== Rattus norvegicus ENSRNOG00000065952 (Ig-like domain-containing protein) ==

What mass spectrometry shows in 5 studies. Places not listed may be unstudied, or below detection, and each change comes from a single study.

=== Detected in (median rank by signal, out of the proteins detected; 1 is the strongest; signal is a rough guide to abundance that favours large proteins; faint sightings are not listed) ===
* blood plasma [no. 72 of 230 (1 study)]
* lung [no. 2700 of 7600 (2 studies, 2300 to 3100)]
* skeletal muscle [no. 2300 of 3400 (1 study)]
* submandibular gland [no. 2800 of 4700 (1 study)]
* spinal cord [no. 3800 of 7100 (1 study)]

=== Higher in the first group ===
* cryoapplication spinal cord injury site vs intact (15 h) — spinal cord of adult Sprague-Dawley rats — 4.2-fold (n=2)

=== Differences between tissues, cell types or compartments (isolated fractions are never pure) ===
* leg muscle vs kidney — Rattus norvegicus — 5-fold higher (n=4)